== Liver proteome of tumour-free female BALB/c nude mice [1-316 of 2532] ==

Whole liver was taken from female immunodeficient BALB/c nude mice without tumours. These mice serve as controls for mice carrying the SEKI human melanoma xenograft, a model of severe cancer cachexia. Proteins were quantified by TMT labelling.

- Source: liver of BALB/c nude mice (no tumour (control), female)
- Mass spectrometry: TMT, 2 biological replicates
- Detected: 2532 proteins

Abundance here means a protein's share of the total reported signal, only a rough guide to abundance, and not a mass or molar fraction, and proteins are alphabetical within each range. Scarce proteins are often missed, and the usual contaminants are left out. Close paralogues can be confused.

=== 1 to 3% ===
- Cps1, Carbamoyl-phosphate synthase [ammonia], mitochondrial

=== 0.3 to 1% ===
- Acaa2, 3-ketoacyl-CoA thiolase, mitochondrial
- Acsl1, Long-chain-fatty-acid--CoA ligase 1
- Actb, Actin, cytoplasmic 1
- Adh1, Alcohol dehydrogenase 1
- Ahcy, Adenosylhomocysteinase
- Alb, Albumin
- Aldh1a1, Aldehyde dehydrogenase 1A1
- Aldh1l1, Cytosolic 10-formyltetrahydrofolate dehydrogenase
- Aldh2, Aldehyde dehydrogenase, mitochondrial
- Aldh4a1, Delta-1-pyrroline-5-carboxylate dehydrogenase, mitochondrial
- Aldh6a1, Methylmalonate-semialdehyde/malonate-semialdehyde dehydrogenase [acylating], mitochondrial
- Aldob, Fructose-bisphosphate aldolase B
- Asl, Argininosuccinate lyase
- Ass1, Argininosuccinate synthase
- Atp5f1a, ATP synthase F(1) complex subunit alpha, mitochondrial
- Atp5f1b, ATP synthase F(1) complex catalytic subunit beta, mitochondrial
- Bhmt, Betaine--homocysteine S-methyltransferase 1
- Ca3, Carbonic anhydrase 3
- Cat, Catalase
- Ces1d, Carboxylesterase 1D
- Cyp2c29, Cytochrome P450 2C29
- Eef2, Elongation factor 2
- Ehhadh, Peroxisomal bifunctional enzyme
- Eno1, Alpha-enolase
- Fabp1, Fatty acid-binding protein, liver
- Fasn, Fatty acid synthase
- Fbp1, Fructose-1,6-bisphosphatase 1
- Gapdh, Glyceraldehyde-3-phosphate dehydrogenase
- Glud1, Glutamate dehydrogenase 1, mitochondrial
- Got2, Aspartate aminotransferase, mitochondrial
- Gsta3, Glutathione S-transferase A3
- Gstm1, Glutathione S-transferase Mu 1
- Hadha, Trifunctional enzyme subunit alpha, mitochondrial
- Hba, Hemoglobin subunit alpha
- Hbb-b2, Hemoglobin subunit beta-2
- Hmgcs2, Hydroxymethylglutaryl-CoA synthase, mitochondrial
- Hpd, 4-hydroxyphenylpyruvate dioxygenase
- Hsp90ab1, Heat shock protein HSP 90-beta
- Hsp90b1, Endoplasmin
- Hspa5, Endoplasmic reticulum chaperone BiP
- Hspa8, Heat shock cognate 71 kDa protein
- Hspd1, 60 kDa heat shock protein, mitochondrial
- Idh1, Isocitrate dehydrogenase [NADP] cytoplasmic
- Krt18, Keratin, type I cytoskeletal 18
- Krt8, Keratin, type II cytoskeletal 8
- Mup1, Major urinary protein 1
- Myh9, Myosin-9
- Otc, Ornithine transcarbamylase, mitochondrial
- P4hb, Protein disulfide-isomerase
- Pc, Pyruvate carboxylase, mitochondrial
- Pgk1, Phosphoglycerate kinase 1
- Prdx1, Peroxiredoxin-1
- Pygl, Glycogen phosphorylase, liver form
- Rgn, Regucalcin
- Sardh, Sarcosine dehydrogenase, mitochondrial
- Scp2, Sterol carrier protein 2
- Tf, Serotransferrin
- Uox, Uricase

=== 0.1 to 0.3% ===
- Aass, Alpha-aminoadipic semialdehyde synthase, mitochondrial
- Abat, 4-aminobutyrate aminotransferase, mitochondrial
- Abcd3, ATP-binding cassette sub-family D member 3
- Acaa1b, 3-ketoacyl-CoA thiolase B, peroxisomal
- Acad11, Acyl-CoA dehydrogenase family member 11
- Acadl, Long-chain specific acyl-CoA dehydrogenase, mitochondrial
- Acadm, Medium-chain specific acyl-CoA dehydrogenase, mitochondrial
- Acads, Short-chain specific acyl-CoA dehydrogenase, mitochondrial
- Acadvl, Very long-chain specific acyl-CoA dehydrogenase, mitochondrial
- Acat1, Acetyl-CoA acetyltransferase, mitochondrial
- Aco1, Cytoplasmic aconitate hydratase
- Aco2, Aconitate hydratase, mitochondrial
- Acox1, Peroxisomal acyl-coenzyme A oxidase 1
- Acox2, Peroxisomal acyl-coenzyme A oxidase 2
- Acsf2, Medium-chain acyl-CoA ligase ACSF2, mitochondrial
- Acsm1, Acyl-coenzyme A synthetase ACSM1, mitochondrial
- Actn4, Alpha-actinin-4
- Adh5, Alcohol dehydrogenase class-3
- Adk, Adenosine kinase
- Aifm1, Apoptosis-inducing factor 1, mitochondrial
- Ak2, Adenylate kinase 2, mitochondrial
- Ak3, GTP:AMP phosphotransferase AK3, mitochondrial
- Akr1a1, Aldo-keto reductase family 1 member A1
- Akr1c6, Estradiol 17 beta-dehydrogenase 5
- Alad, Delta-aminolevulinic acid dehydratase
- Aldh1b1, Aldehyde dehydrogenase X, mitochondrial
- Aldh3a2, Aldehyde dehydrogenase family 3 member A2
- Aldh7a1, Alpha-aminoadipic semialdehyde dehydrogenase
- Aldh8a1, 2-aminomuconic semialdehyde dehydrogenase
- Aldh9a1, 4-trimethylaminobutyraldehyde dehydrogenase
- Anxa5, Annexin A5
- Anxa6, Annexin A6
- Arg1, Arginase-1
- Atp1a1, Sodium/potassium-transporting ATPase subunit alpha-1
- Atp5f1c, ATP synthase F(1) complex subunit gamma, mitochondrial
- Atp5pb, ATP synthase peripheral stalk subunit b, mitochondrial
- Atp5pd, ATP synthase peripheral stalk subunit d, mitochondrial
- Atp5po, ATP synthase peripheral stalk subunit OSCP, mitochondrial
- Bdh1, D-beta-hydroxybutyrate dehydrogenase, mitochondrial
- Bphl, Serine hydrolase BPHL
- C3, Complement C3
- Calr, Calreticulin
- Canx, Calnexin
- Ces1f, Carboxylesterase 1F
- Ces3a, Carboxylesterase 3A
- Cltc, Clathrin heavy chain 1
- Cox5b, Cytochrome c oxidase subunit 5B, mitochondrial
- Cpt1a, Carnitine O-palmitoyltransferase 1, liver isoform
- Cpt2, Carnitine O-palmitoyltransferase 2, mitochondrial
- Cs, Citrate synthase, mitochondrial
- Cth, Cystathionine gamma-lyase
- Cyb5r3, NADH-cytochrome b5 reductase 3
- Cycs, Cytochrome c, somatic
- Cyp2a12, Cytochrome P450 2A12
- Cyp2a5, Cytochrome P450 2A5
- Cyp2c54, Cytochrome P450 2C54
- Cyp2d26, Cytochrome P450 2D26
- Cyp2e1, Cytochrome P450 2E1
- Cyp2f2, Cytochrome P450 2F2
- Cyp3a11, Cytochrome P450 3A11
- Dbi, Acyl-CoA-binding protein
- Dbt, Lipoamide acyltransferase component of branched-chain alpha-keto acid dehydrogenase complex, mitochondrial
- Ddt, D-dopachrome decarboxylase
- Decr1, 2,4-dienoyl-CoA reductase [(3E)-enoyl-CoA-producing], mitochondrial
- Dhtkd1, 2-oxoadipate dehydrogenase complex component E1
- Dmgdh, Dimethylglycine dehydrogenase, mitochondrial
- Dpyd, Dihydropyrimidine dehydrogenase [NADP(+)]
- Dpys, Dihydropyrimidinase
- Echs1, Enoyl-CoA hydratase, mitochondrial
- Eef1a1, Elongation factor 1-alpha 1
- Eef1g, Elongation factor 1-gamma
- Eif4a1, Eukaryotic initiation factor 4A-I
- Ephx1, Epoxide hydrolase 1
- Ephx2, Bifunctional epoxide hydrolase 2
- Etfa, Electron transfer flavoprotein subunit alpha, mitochondrial
- Etfb, Electron transfer flavoprotein subunit beta
- Etfdh, Electron transfer flavoprotein-ubiquinone oxidoreductase, mitochondrial
- Fah, Fumarylacetoacetase
- Fga, Fibrinogen alpha chain
- Fgb, Fibrinogen beta chain
- Fh, Fumarate hydratase, mitochondrial
- Fmo1, Flavin-containing monooxygenase 1
- Fmo3, Flavin-containing monooxygenase 3
- Fmo5, Flavin-containing monooxygenase 5
- Fn1, Fibronectin
- Ftcd, Formimidoyltransferase-cyclodeaminase
- Ganab, Neutral alpha-glucosidase AB
- Gcdh, Glutaryl-CoA dehydrogenase, mitochondrial
- Gdi2, Rab GDP dissociation inhibitor beta
- Glo1, Lactoylglutathione lyase
- Glul, Glutamine synthetase
- Gnmt, Glycine N-methyltransferase
- Got1, Aspartate aminotransferase, cytoplasmic
- Gpd1, Glycerol-3-phosphate dehydrogenase [NAD(+)], cytoplasmic
- Gpx1, Glutathione peroxidase 1
- Gstk1, Glutathione S-transferase kappa 1
- Gstm2, Glutathione S-transferase Mu 2
- Gstz1, Maleylacetoacetate isomerase
- Gulo, L-gulonolactone oxidase
- H2bc18, Histone H2B type 2-B
- H4c1, Histone H4
- Haao, 3-hydroxyanthranilate 3,4-dioxygenase
- Hadh, Hydroxyacyl-coenzyme A dehydrogenase, mitochondrial
- Hadhb, Trifunctional enzyme subunit beta, mitochondrial
- Hal, Histidine ammonia-lyase
- Hbb-b1, Hemoglobin subunit beta-1
- Hdlbp, Vigilin
- Hgd, Homogentisate 1,2-dioxygenase
- Hnrnpa2b1, Heterogeneous nuclear ribonucleoproteins A2/B1
- Hpx, Hemopexin
- Hsd11b1, 11-beta-hydroxysteroid dehydrogenase 1
- Hsd17b4, Peroxisomal multifunctional enzyme type 2
- Hsp90aa1, Heat shock protein HSP 90-alpha
- Hspa9, Stress-70 protein, mitochondrial
- Hspe1, 10 kDa heat shock protein, mitochondrial
- Idh2, Isocitrate dehydrogenase [NADP], mitochondrial
- Immt, MICOS complex subunit Mic60
- Inmt, Indolethylamine N-methyltransferase
- Iqgap2, Ras GTPase-activating-like protein IQGAP2
- Ivd, Isovaleryl-CoA dehydrogenase, mitochondrial
- Kyat3, Kynurenine--oxoglutarate transaminase 3
- Lap3, Cytosol aminopeptidase
- Ldha, L-lactate dehydrogenase A chain
- Maob, Amine oxidase [flavin-containing] B
- Mat1a, S-adenosylmethionine synthase isoform type-1
- Mdh1, Malate dehydrogenase, cytoplasmic
- Mdh2, Malate dehydrogenase, mitochondrial
- Mgst1, Microsomal glutathione S-transferase 1
- Mtarc2, Mitochondrial amidoxime reducing component 2
- Mthfd1, C-1-tetrahydrofolate synthase, cytoplasmic
- Mttp, Microsomal triglyceride transfer protein large subunit
- Ncl, Nucleolin
- Ndrg2, Protein NDRG2
- Nnt, NAD(P) transhydrogenase, mitochondrial
- Oat, Ornithine aminotransferase, mitochondrial
- Pah, Phenylalanine-4-hydroxylase
- Park7, Parkinson disease protein 7 homolog
- Pcca, Propionyl-CoA carboxylase alpha chain, mitochondrial
- Pck1, Phosphoenolpyruvate carboxykinase, cytosolic [GTP]
- Pdia3, Protein disulfide-isomerase A3
- Pdia4, Protein disulfide-isomerase A4
- Pebp1, Phosphatidylethanolamine-binding protein 1
- Pfn1, Profilin-1
- Pgm1, Phosphoglucomutase-1
- Pgrmc1, Membrane-associated progesterone receptor component 1
- Phb1, Prohibitin 1
- Phb2, Prohibitin-2
- Por, NADPH--cytochrome P450 reductase
- Ppa1, Inorganic pyrophosphatase
- Ppia, Peptidyl-prolyl cis-trans isomerase A
- Ppib, Peptidyl-prolyl cis-trans isomerase B
- Prdx5, Peroxiredoxin-5, mitochondrial
- Prdx6, Peroxiredoxin-6
- Pzp, Pregnancy zone protein
- Q91V76, Ester hydrolase C11orf54 homolog
- Rack1, Small ribosomal subunit protein RACK1
- Rdh7, Retinol dehydrogenase 7
- Rida, 2-iminobutanoate/2-iminopropanoate deaminase
- Rpl3, Large ribosomal subunit protein uL3
- Rpl4, Large ribosomal subunit protein uL4
- Rpl7, Large ribosomal subunit protein uL30
- Rpl7a, Large ribosomal subunit protein eL8
- Rplp0, Large ribosomal subunit protein uL10
- Rpn1, Dolichyl-diphosphooligosaccharide--protein glycosyltransferase subunit 1
- Rps11, Small ribosomal subunit protein uS17
- Rps2, Small ribosomal subunit protein uS5
- Rps27a, Ubiquitin-ribosomal protein eS31 fusion protein
- Rps3, Small ribosomal subunit protein uS3
- Rps3a, Small ribosomal subunit protein eS1
- Rps4x, Small ribosomal subunit protein eS4
- Rps9, Small ribosomal subunit protein uS4
- Rrbp1, Ribosome-binding protein 1
- Sdha, Succinate dehydrogenase [ubiquinone] flavoprotein subunit, mitochondrial
- Sdhb, Succinate dehydrogenase [ubiquinone] iron-sulfur subunit, mitochondrial
- Selenbp1, Methanethiol oxidase
- Serpina3k, Serine protease inhibitor A3K
- Shmt1, Serine hydroxymethyltransferase, cytosolic
- Shmt2, Serine hydroxymethyltransferase, mitochondrial
- Slc25a13, Electrogenic aspartate/glutamate antiporter SLC25A13, mitochondrial
- Slc25a15, Mitochondrial ornithine transporter 1
- Slc25a3, Solute carrier family 25 member 3
- Slc25a5, ADP/ATP translocase 2
- Slc27a2, Long-chain fatty acid transport protein 2
- Slc27a5, Long-chain fatty acid transport protein 5
- Snd1, Staphylococcal nuclease domain-containing protein 1
- Sod2, Superoxide dismutase [Mn], mitochondrial
- Sord, Sorbitol dehydrogenase
- Sptan1, Spectrin alpha chain, non-erythrocytic 1
- Sucla2, Succinate--CoA ligase [ADP-forming] subunit beta, mitochondrial
- Suclg1, Succinate--CoA ligase [ADP/GDP-forming] subunit alpha, mitochondrial
- Suclg2, Succinate--CoA ligase [GDP-forming] subunit beta, mitochondrial
- Sult1a1, Sulfotransferase 1A1
- Taldo1, Transaldolase
- Tkfc, Triokinase/FMN cyclase
- Tkt, Transketolase
- Tmt1b, Thiol S-methyltransferase TMT1B
- Tpi1, Triosephosphate isomerase
- Tst, Thiosulfate sulfurtransferase
- Tuba1c, Tubulin alpha-1C chain
- Tubb5, Tubulin beta-5 chain
- Tufm, Elongation factor Tu, mitochondrial
- Uba1, Ubiquitin-like modifier-activating enzyme 1
- Ugp2, UTP--glucose-1-phosphate uridylyltransferase
- Ugt1a1, UDP-glucuronosyltransferase 1A1
- Ugt2b17, UDP-glucuronosyltransferase 2B17
- Uqcrc1, Cytochrome b-c1 complex subunit 1, mitochondrial
- Uqcrc2, Cytochrome b-c1 complex subunit 2, mitochondrial
- Uroc1, Urocanate hydratase
- Vcp, Transitional endoplasmic reticulum ATPase
- Ywhae, 14-3-3 protein epsilon

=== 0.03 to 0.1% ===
- Acsl5, Long-chain-fatty-acid--CoA ligase 5
- Agxt, Alanine--glyoxylate aminotransferase
- Apoa1, Apolipoprotein A-I
- Bckdha, 2-oxoisovalerate dehydrogenase subunit alpha, mitochondrial
- Cbr1, Carbonyl reductase [NADPH] 1
- Ces1, Liver carboxylesterase 1
- Ces2a, Pyrethroid hydrolase Ces2a
- Copa, Coatomer subunit alpha
- Cox4i1, Cytochrome c oxidase subunit 4 isoform 1, mitochondrial
- Cyb5a, Cytochrome b5
- Cyp2d10, Cytochrome P450 2D10
- Dhrs4, Dehydrogenase/reductase SDR family member 4
- Dld, Dihydrolipoyl dehydrogenase, mitochondrial
- Eci1, Enoyl-CoA delta isomerase 1, mitochondrial
- Eif3a, Eukaryotic translation initiation factor 3 subunit A
- Fgg, Fibrinogen gamma chain
- Glyat, Glycine N-acyltransferase
- Gpt, Alanine aminotransferase 1
- Gstp1, Glutathione S-transferase P 1
- H1-4, Histone H1.4
- Hacl1, 2-hydroxyacyl-CoA lyase 1
- Hp, Haptoglobin
- Hyou1, Hypoxia up-regulated protein 1
- Lmna, Prelamin-A/C
- Lrpprc, Leucine-rich PPR motif-containing protein, mitochondrial
- Msn, Moesin
- Ndufs1, NADH-ubiquinone oxidoreductase 75 kDa subunit, mitochondrial
- Nme2, Nucleoside diphosphate kinase B
- Ogdh, 2-oxoglutarate dehydrogenase complex component E1
- Pabpc1, Polyadenylate-binding protein 1
- Pdia6, Protein disulfide-isomerase A6
- Pecr, Peroxisomal trans-2-enoyl-CoA reductase
- Pipox, Peroxisomal sarcosine oxidase
- Prdx2, Peroxiredoxin-2
- Qdpr, Dihydropteridine reductase
- Rpl5, Large ribosomal subunit protein uL18
- Rpl6, Large ribosomal subunit protein eL6
- Rps18, Small ribosomal subunit protein uS13
- Rps8, Small ribosomal subunit protein eS8
- Rpsa, Small ribosomal subunit protein uS2
- Sec14l2, SEC14-like protein 2
- Sod1, Superoxide dismutase [Cu-Zn]
- Sult1d1, Sulfotransferase 1 family member D1
- Tars1, Threonine--tRNA ligase 1, cytoplasmic
- Tgm2, Protein-glutamine gamma-glutamyltransferase 2
- Ugt2a3, UDP-glucuronosyltransferase 2A3
- Vdac1, Non-selective voltage-gated ion channel VDAC1

Urea-cycle enzymes and other abundant hepatocyte enzymes lead the list, and keratins 8 and 18, the intermediate filaments of hepatocytes, are also prominent. Haemoglobin reflects blood in the tissue.